MED20 (Mediator of RNA polymerase II transcription subunit 20), Sus scrofa [A0A286ZZU8]

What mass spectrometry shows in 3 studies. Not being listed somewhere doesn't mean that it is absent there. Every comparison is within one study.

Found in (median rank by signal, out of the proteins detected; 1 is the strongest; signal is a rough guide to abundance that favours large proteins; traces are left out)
pancreas; rank 4000 of 6000 (1 study)
pancreatic ductal organoids; rank 5300 of 8300 (1 study)

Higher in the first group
6 months vs 0 months old, small-body Lijiang pigs, in longissimus dorsi muscle of small-body Lijiang pigs: 2.2× (n=3)